Title: Felis catus Keratin, type II cytoskeletal 7 (KRT7)

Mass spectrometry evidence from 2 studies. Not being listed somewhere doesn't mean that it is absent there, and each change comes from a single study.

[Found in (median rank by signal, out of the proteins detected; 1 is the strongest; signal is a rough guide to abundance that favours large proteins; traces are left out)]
renal medulla: #490 of 2400 (1 study)
renal cortex: #870 of 2600 (1 study)
oocytes: #1700 of 3200 (1 study)